Title: CHLRE_06g269050v5, NAD(P)-binding domain-containing protein, Chlamydomonas reinhardtii

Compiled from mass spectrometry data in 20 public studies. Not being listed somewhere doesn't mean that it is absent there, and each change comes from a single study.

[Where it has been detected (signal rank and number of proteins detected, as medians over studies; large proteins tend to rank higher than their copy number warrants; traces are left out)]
- cultured cells  no. 150 of 2300 (15 studies, middle half 72 to 210)

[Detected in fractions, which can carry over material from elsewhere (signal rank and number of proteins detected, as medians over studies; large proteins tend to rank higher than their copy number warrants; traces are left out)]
- cultured cells, thylakoids  no. 63 of 2200 (1 study)
- cultured cells, membranes  no. 61 of 1800 (1 study)
- cultured cells, thylakoid membranes  no. 92 of 1300 (1 study)
- thylakoids, BN-PAGE gel region  no. 140 of 820 (1 study)
- cultured cells, nucleus  no. 110 of 460 (1 study)

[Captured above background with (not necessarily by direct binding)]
- streptavidin pull-downs of biotinylated proteins from Chlamydomonas reinhardtii UVM4 cells; VIPP1-TurboID pull-down vs mCherry-TurboID, ambient conditions: 3-fold (n=3)
- streptavidin pull-downs of biotinylated proteins from Chlamydomonas reinhardtii UVM4 cells; VIPP2-TurboID pull-down vs mCherry-TurboID, ambient conditions: 3.1-fold (n=3)
- streptavidin pull-downs of biotinylated proteins from Chlamydomonas reinhardtii UVM4 cells; VIPP2-TurboID pull-down vs mCherry-TurboID, ambient conditions, with added biotin: 2.1-fold (n=3)
- streptavidin pull-downs of biotinylated proteins from membrane extracts of Chlamydomonas reinhardtii UVM4 cells; VIPP1-TurboID pull-down vs mCherry-TurboID, both after 2 mM H2O2 for 4 h, in vitro labeled membranes: 3-fold (n=3)
- streptavidin pull-downs of biotinylated proteins from membrane extracts of Chlamydomonas reinhardtii UVM4 cells; VIPP2-TurboID pull-down vs mCherry-TurboID, both after 2 mM H2O2 for 4 h, in vitro labeled membranes: 2.5-fold (n=3)

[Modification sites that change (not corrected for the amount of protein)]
- S481 phosphorylation (CHLRE_06g269050v5): Chlamydomonas reinhardtii cells; PetD ΔN vs wild type: 1.6-fold lower (n=4)
- T54 phosphorylation (CHLRE_06g269050v5): Chlamydomonas reinhardtii cells; PetD ΔN vs wild type: 3-fold lower (n=4)
- T72 phosphorylation (CHLRE_06g269050v5): Chlamydomonas reinhardtii cells; PetD ΔN vs wild type: 2.6-fold lower (n=4)
- T72 phosphorylation (CHLRE_06g269050v5): Chlamydomonas reinhardtii cells; stt7 knockout vs wild type: 7-fold lower (n=4)